## GLYMA_15G170200 – Translation machinery-associated protein 22, Glycine max

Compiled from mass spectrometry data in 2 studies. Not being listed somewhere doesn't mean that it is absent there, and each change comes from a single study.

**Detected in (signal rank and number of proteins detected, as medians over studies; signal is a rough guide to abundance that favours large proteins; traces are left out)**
- radicle	no. 1600 of 3100 (1 study)
- root	no. 2300 of 5500 (1 study)

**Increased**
- roots including hypocotyl of 4-day-old soybean seedlings, cultivar Enrei; flooding (2 days) vs non-flooded, in wild type: 1.5x (n=3)